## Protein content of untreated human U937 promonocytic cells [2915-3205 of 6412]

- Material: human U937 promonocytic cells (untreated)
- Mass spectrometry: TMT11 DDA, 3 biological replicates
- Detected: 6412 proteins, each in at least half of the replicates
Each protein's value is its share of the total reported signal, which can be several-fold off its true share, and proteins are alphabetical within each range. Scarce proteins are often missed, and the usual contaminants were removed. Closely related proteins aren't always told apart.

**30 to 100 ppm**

| gene | description |
| --- | --- |
| ABCC4 | ATP-binding cassette sub-family C member 4 |
| ABHD16A | Phosphatidylserine lipase ABHD16A |
| ACBD5 | Acyl-CoA-binding domain-containing protein 5 |
| ADPGK | ADP-dependent glucokinase |
| ADPRS | ADP-ribosylhydrolase ARH3 |
| AHCYL2 | Adenosylhomocysteinase 3 |
| ALG1 | Chitobiosyldiphosphodolichol beta-mannosyltransferase |
| ALG5 | Dolichyl-phosphate beta-glucosyltransferase |
| ALKBH5 | RNA demethylase ALKBH5 |
| ANKS1A | Ankyrin repeat and SAM domain-containing protein 1A |
| AP2S1 | AP-2 complex subunit sigma |
| ARAF | Serine/threonine-protein kinase A-Raf |
| ARF6 | ADP-ribosylation factor 6 |
| ARHGAP15 | Rho GTPase-activating protein 15 |
| ARHGAP18 | Rho GTPase-activating protein 18 |
| ARHGAP35 | Rho GTPase-activating protein 35 |
| ARHGAP9 | Rho GTPase-activating protein 9 |
| ARL1 | ADP-ribosylation factor-like protein 1 |
| ARPC1A | Actin-related protein 2/3 complex subunit 1A |
| ARPP19 | cAMP-regulated phosphoprotein 19 |
| ASAH1 | Acid ceramidase |
| ASDURF | ASNSD1 upstream open reading frame protein |
| ATF1 | Cyclic AMP-dependent transcription factor ATF-1 |
| AURKA | Aurora kinase A |
| AURKB | Aurora kinase B |
| BABAM2 | BRISC and BRCA1-A complex member 2 |
| BACC1 | BPTF-associated chromatin complex component 1 |
| BAX | Apoptosis regulator BAX |
| BCKDHB | 2-oxoisovalerate dehydrogenase subunit beta, mitochondrial |
| BLVRB | Flavin reductase (NADPH) |
| BMI1 | Polycomb complex protein BMI-1 |
| BTAF1 | TATA-binding protein-associated factor 172 |
| C2CD5 | C2 domain-containing protein 5 |
| C8orf33 | UPF0488 protein C8orf33 |
| CACTIN | Splicing factor Cactin |
| CASP6 | Caspase-6 |
| CCNA2 | Cyclin-A2 |
| CCND3 | G1/S-specific cyclin-D3 |
| CCNH | Cyclin-H |
| CD2AP | CD2-associated protein |
| CDC34 | Ubiquitin-conjugating enzyme E2 R1 |
| CDK4 | Cyclin-dependent kinase 4 |
| CEBPA | CCAAT/enhancer-binding protein alpha |
| CENPH | Centromere protein H |
| CHAC2 | Glutathione-specific gamma-glutamylcyclotransferase 2 |
| CHEK1 | Serine/threonine-protein kinase Chk1 |
| CHTOP | Chromatin target of PRMT1 protein |
| CLNS1A | Methylosome subunit pICln |
| CLPTM1L | Lipid scramblase CLPTM1L |
| COA3 | Cytochrome c oxidase assembly factor 3 homolog, mitochondrial |
| COA6 | Cytochrome c oxidase assembly factor 6 homolog |
| COG4 | Conserved oligomeric Golgi complex subunit 4 |
| COG6 | Conserved oligomeric Golgi complex subunit 6 |
| COG7 | Conserved oligomeric Golgi complex subunit 7 |
| CORO1B | Coronin-1B |
| CTDSPL2 | CTD small phosphatase-like protein 2 |
| CTSZ | Cathepsin Z |
| CYBA | Cytochrome b-245 light chain |
| DCTD | Deoxycytidylate deaminase |
| DGLUCY | D-glutamate cyclase, mitochondrial |
| DHPS | Deoxyhypusine synthase |
| DHRS4 | Dehydrogenase/reductase SDR family member 4 |
| DHRS7 | Dehydrogenase/reductase SDR family member 7 |
| DNAJB12 | DnaJ homolog subfamily B member 12 |
| DNASE2 | Deoxyribonuclease-2-alpha |
| DNMT3A | DNA (cytosine-5)-methyltransferase 3A |
| DNPEP | Aspartyl aminopeptidase |
| DNTTIP1 | Deoxynucleotidyltransferase terminal-interacting protein 1 |
| DPH5 | Diphthine methyl ester synthase |
| DTD1 | D-aminoacyl-tRNA deacylase 1 |
| DUSP23 | Dual specificity protein phosphatase 23 |
| DYRK1A | Dual specificity tyrosine-phosphorylation-regulated kinase 1A |
| EHMT2 | Histone-lysine N-methyltransferase EHMT2 |
| EIF2AK4 | eIF-2-alpha kinase GCN2 |
| EIF2D | Eukaryotic translation initiation factor 2D |
| EIF4ENIF1 | Eukaryotic translation initiation factor 4E transporter |
| EML3 | Echinoderm microtubule-associated protein-like 3 |
| ERC1 | ELKS/Rab6-interacting/CAST family member 1 |
| ERGIC3 | Endoplasmic reticulum-Golgi intermediate compartment protein 3 |
| ETFDH | Electron transfer flavoprotein-ubiquinone oxidoreductase, mitochondrial |
| EXOSC4 | Exosome complex component RRP41 |
| FAM114A2 | Protein FAM114A2 |
| FAM120B | Constitutive coactivator of peroxisome proliferator-activated receptor gamma |
| FLAD1 | FAD synthase |
| FUCA2 | Plasma alpha-L-fucosidase |
| GADD45GIP1 | Large ribosomal subunit protein mL64 |
| GALNT2 | Polypeptide N-acetylgalactosaminyltransferase 2 |
| GHITM | Growth hormone-inducible transmembrane protein |
| GMPPB | Mannose-1-phosphate guanylyltransferase catalytic subunit beta |
| GMPR2 | GMP reductase 2 |
| GNE | Bifunctional UDP-N-acetylglucosamine 2-epimerase/N-acetylmannosamine kinase |
| GOLPH3 | Golgi phosphoprotein 3 |
| GOSR1 | Golgi SNAP receptor complex member 1 |
| GTF2A2 | Transcription initiation factor IIA subunit 2 |
| HAGH | Hydroxyacylglutathione hydrolase, mitochondrial |
| HAUS4 | HAUS augmin-like complex subunit 4 |
| HEATR5B | HEAT repeat-containing protein 5B |
| HMMR | Hyaluronan mediated motility receptor |
| HSDL1 | Inactive hydroxysteroid dehydrogenase-like protein 1 |
| INTS8 | Integrator complex subunit 8 |
| INTS9 | Integrator complex subunit 9 |
| IRS2 | Insulin receptor substrate 2 |
| ISCU | Iron-sulfur cluster assembly enzyme ISCU |
| JMJD6 | Bifunctional arginine demethylase and lysyl-hydroxylase JMJD6 |
| KGD4 | Alpha-ketoglutarate dehydrogenase component 4 |
| KHDC4 | KH homology domain-containing protein 4 |
| KNL1 | Outer kinetochore KNL1 complex subunit KNL1 |
| LAMTOR5 | Ragulator complex protein LAMTOR5 |
| LARP4 | La-related protein 4 |
| LCLAT1 | Lysocardiolipin acyltransferase 1 |
| LCMT1 | Leucine carboxyl methyltransferase 1 |
| LEMD2 | LEM domain-containing protein 2 |
| LEO1 | RNA polymerase-associated protein LEO1 |
| LIN7C | Protein lin-7 homolog C |
| LNPK | Endoplasmic reticulum junction formation protein lunapark |
| LRRC8C | Volume-regulated anion channel subunit LRRC8C |
| LRWD1 | Leucine-rich repeat and WD repeat-containing protein 1 |
| LSM5 | U6 snRNA-associated Sm-like protein LSm5 |
| MAP2K3 | Dual specificity mitogen-activated protein kinase kinase 3 |
| MAP3K4 | Mitogen-activated protein kinase kinase kinase 4 |
| MARS2 | Methionine--tRNA ligase, mitochondrial |
| MAU2 | MAU2 chromatid cohesion factor homolog |
| MAVS | Mitochondrial antiviral-signaling protein |
| MCRIP1 | Mapk-regulated corepressor-interacting protein 1 |
| MEAF6 | Chromatin modification-related protein MEAF6 |
| MED16 | Mediator of RNA polymerase II transcription subunit 16 |
| MED18 | Mediator of RNA polymerase II transcription subunit 18 |
| MED23 | Mediator of RNA polymerase II transcription subunit 23 |
| MED24 | Mediator of RNA polymerase II transcription subunit 24 |
| MED29 | Mediator of RNA polymerase II transcription subunit 29 |
| METTL13 | eEF1A lysine and N-terminal methyltransferase |
| METTL3 | N(6)-adenosine-methyltransferase catalytic subunit METTL3 |
| MFN2 | Mitofusin-2 |
| MFSD10 | Major facilitator superfamily domain-containing protein 10 |
| MORF4L1 | Mortality factor 4-like protein 1 |
| MRPL24 | Large ribosomal subunit protein uL24m |
| MRPL43 | Large ribosomal subunit protein mL43 |
| MRPL46 | Large ribosomal subunit protein mL46 |
| MRPL47 | Large ribosomal subunit protein uL29m |
| MRPL48 | Large ribosomal subunit protein mL48 |
| MRPL49 | Large ribosomal subunit protein mL49 |
| MRPS15 | Small ribosomal subunit protein uS15m |
| MRPS2 | Small ribosomal subunit protein uS2m |
| MRPS30 | Large ribosomal subunit protein mL65 |
| MRPS31 | Small ribosomal subunit protein mS31 |
| MTA1 | Metastasis-associated protein MTA1 |
| MTIF2 | Translation initiation factor IF-2, mitochondrial |
| MTM1 | Myotubularin |
| MYD88 | Myeloid differentiation primary response protein MyD88 |
| MYO5A | Unconventional myosin-Va |
| NACA2 | Nascent polypeptide-associated complex subunit alpha-2 |
| NAGA | Alpha-N-acetylgalactosaminidase |
| NDUFA13 | NADH dehydrogenase [ubiquinone] 1 alpha subcomplex subunit 13 |
| NDUFA6 | NADH dehydrogenase [ubiquinone] 1 alpha subcomplex subunit 6 |
| NDUFAF1 | Complex I intermediate-associated protein 30, mitochondrial |
| NDUFB5 | NADH dehydrogenase [ubiquinone] 1 beta subcomplex subunit 5, mitochondrial |
| NDUFC2 | NADH dehydrogenase [ubiquinone] 1 subunit C2 |
| NFU1 | NFU1 iron-sulfur cluster scaffold homolog, mitochondrial |
| NFYC | Nuclear transcription factor Y subunit gamma |
| NIBAN2 | Protein Niban 2 |
| NIFK | MKI67 FHA domain-interacting nucleolar phosphoprotein |
| NMNAT1 | Nicotinamide/nicotinic acid mononucleotide adenylyltransferase 1 |
| NOL7 | U3 small nucleolar RNA-associated protein NOL7 |
| NPC1 | NPC intracellular cholesterol transporter 1 |
| NPTN | Neuroplastin |
| NRAS | GTPase NRas |
| NSMCE1 | Non-structural maintenance of chromosomes element 1 homolog |
| NSUN5 | 28S rRNA (cytosine-C(5))-methyltransferase |
| NUB1 | NEDD8 ultimate buster 1 |
| NUDT9 | ADP-ribose pyrophosphatase, mitochondrial |
| NUP43 | Nucleoporin Nup43 |
| OARD1 | ADP-ribose glycohydrolase OARD1 |
| OBI1 | ORC ubiquitin ligase 1 |
| ORC5 | Origin recognition complex subunit 5 |
| OSBPL9 | Oxysterol-binding protein-related protein 9 |
| OXA1L | Mitochondrial inner membrane protein OXA1L |
| PALS2 | Protein PALS2 |
| PDK3 | [Pyruvate dehydrogenase (acetyl-transferring)] kinase isozyme 3, mitochondrial |
| PDRG1 | p53 and DNA damage-regulated protein 1 |
| PGGT1B | Geranylgeranyl transferase type-1 subunit beta |
| PHF10 | PHD finger protein 10 |
| PHKB | Phosphorylase b kinase regulatory subunit beta |
| PIP4K2C | Phosphatidylinositol 5-phosphate 4-kinase type-2 gamma |
| PLOD1 | Procollagen-lysine,2-oxoglutarate 5-dioxygenase 1 |
| PNPO | Pyridoxine-5'-phosphate oxidase |
| PODXL | Podocalyxin |
| POLR1G | DNA-directed RNA polymerase I subunit RPA34 |
| POLR3C | DNA-directed RNA polymerase III subunit RPC3 |
| PPIL2 | RING-type E3 ubiquitin-protein ligase PPIL2 |
| PPM1A | Protein phosphatase 1A |
| PPP1CB | Serine/threonine-protein phosphatase PP1-beta catalytic subunit |
| PPP2R5E | Serine/threonine-protein phosphatase 2A 56 kDa regulatory subunit epsilon isoform |
| PPP4R3B | Serine/threonine-protein phosphatase 4 regulatory subunit 3B |
| PRKAR2B | cAMP-dependent protein kinase type II-beta regulatory subunit |
| PSD4 | PH and SEC7 domain-containing protein 4 |
| PTBP3 | Polypyrimidine tract-binding protein 3 |
| PTGS1 | Prostaglandin G/H synthase 1 |
| PTMS | Parathymosin |
| Q6ZSR9 | Uncharacterized protein FLJ45252 |
| RABGEF1 | Rab5 GDP/GTP exchange factor |
| RACGAP1 | Rac GTPase-activating protein 1 |
| RAD1 | Cell cycle checkpoint protein RAD1 |
| RAD23A | UV excision repair protein RAD23 homolog A |
| RAP1GAP2 | Rap1 GTPase-activating protein 2 |
| RBM4 | RNA-binding protein 4 |
| RBX1 | E3 ubiquitin-protein ligase RBX1 |
| RCOR1 | REST corepressor 1 |
| RDH14 | Retinol dehydrogenase 14 |
| RHOT1 | Mitochondrial Rho GTPase 1 |
| RIMOC1 | RAB7A-interacting MON1-CCZ1 complex subunit 1 |
| RMC1 | Regulator of MON1-CCZ1 complex |
| RNASEH2C | Ribonuclease H2 subunit C |
| RNF214 | RING finger protein 214 |
| RPL26L1 | Ribosomal protein uL24-like |
| RPL36AL | Ribosomal protein eL42-like |
| RRAGA | Ras-related GTP-binding protein A |
| RRP8 | Ribosomal RNA-processing protein 8 |
| RSBN1 | Lysine-specific demethylase 9 |
| RSBN1L | Lysine-specific demethylase RSBN1L |
| RSL24D1 | Probable ribosome biogenesis protein RLP24 |
| RSRC1 | Serine/Arginine-related protein 53 |
| RTN3 | Reticulon-3 |
| S100A10 | Protein S100-A10 |
| S100A9 | Protein S100-A9 |
| SAMD9 | Sterile alpha motif domain-containing protein 9 |
| SCAF1 | Splicing factor, arginine/serine-rich 19 |
| SCYL1 | N-terminal kinase-like protein |
| SCYL2 | SCY1-like protein 2 |
| SEC62 | Translocation protein SEC62 |
| SEL1L | Protein sel-1 homolog 1 |
| SELENOH | Selenoprotein H |
| SEPTIN1 | Septin-1 |
| SEPTIN11 | Septin-11 |
| SETD7 | Histone-lysine N-methyltransferase SETD7 |
| SHC1 | SHC-transforming protein 1 |
| SIRT1 | NAD-dependent protein deacetylase sirtuin-1 |
| SLAIN2 | SLAIN motif-containing protein 2 |
| SLC1A4 | Neutral amino acid transporter A |
| SLC30A9 | Proton-coupled zinc antiporter SLC30A9, mitochondrial |
| SLC4A2 | Anion exchange protein 2 |
| SLMAP | Sarcolemmal membrane-associated protein |
| SMARCD1 | SWI/SNF-related matrix-associated actin-dependent regulator of chromatin subfamily D member 1 |
| SMYD5 | Protein-lysine N-trimethyltransferase SMYD5 |
| SNX17 | Sorting nexin-17 |
| SPEN | Msx2-interacting protein |
| SPN | Leukosialin |
| SPR | Sepiapterin reductase |
| SSNA1 | Microtubule nucleation factor SSNA1 |
| STK24 | Serine/threonine-protein kinase 24 |
| STRBP | Spermatid perinuclear RNA-binding protein |
| STXBP1 | Syntaxin-binding protein 1 |
| SURF6 | Surfeit locus protein 6 |
| TBC1D13 | TBC1 domain family member 13 |
| TBK1 | Serine/threonine-protein kinase TBK1 |
| TEX264 | Testis-expressed protein 264 |
| TFCP2 | Alpha-globin transcription factor CP2 |
| THEM6 | Protein THEM6 |
| THEMIS2 | Protein THEMIS2 |
| TK1 | Thymidine kinase, cytosolic |
| TMED3 | Transmembrane emp24 domain-containing protein 3 |
| TMED7 | Transmembrane emp24 domain-containing protein 7 |
| TNPO2 | Transportin-2 |
| TOLLIP | Toll-interacting protein |
| TOM1 | Target of Myb1 membrane trafficking protein |
| TPP1 | Tripeptidyl-peptidase 1 |
| TRAPPC12 | Trafficking protein particle complex subunit 12 |
| TRIM24 | Transcription intermediary factor 1-alpha |
| TTI1 | TELO2-interacting protein 1 homolog |
| UBA7 | Ubiquitin-like modifier-activating enzyme 7 |
| UBE2H | Ubiquitin-conjugating enzyme E2 H |
| UBE2T | Ubiquitin-conjugating enzyme E2 T |
| UBL5 | Ubiquitin-like protein 5 |
| URI1 | Unconventional prefoldin RPB5 interactor 1 |
| USP11 | Ubiquitin carboxyl-terminal hydrolase 11 |
| USP19 | Ubiquitin carboxyl-terminal hydrolase 19 |
| USP36 | Ubiquitin carboxyl-terminal hydrolase 36 |
| UTP11 | Probable U3 small nucleolar RNA-associated protein 11 |
| UTP3 | Something about silencing protein 10 |
| VPS13A | Intermembrane lipid transfer protein VPS13A |
| VPS28 | Vacuolar protein sorting-associated protein 28 homolog |
| VPS39 | Vam6/Vps39-like protein |
| VPS52 | Vacuolar protein sorting-associated protein 52 homolog |
| VWA8 | von Willebrand factor A domain-containing protein 8 |
| WDR26 | WD repeat-containing protein 26 |
| WDR76 | WD repeat-containing protein 76 |
| XRCC4 | DNA repair protein XRCC4 |
| ZC3H7A | Zinc finger CCCH domain-containing protein 7A |
| ZEB2 | Zinc finger E-box-binding homeobox 2 |
| ZMIZ1 | Zinc finger MIZ domain-containing protein 1 |
| ZNRD2 | Protein ZNRD2 |
| ZWINT | Outer kinetochore KNL1 complex subunit ZWINT |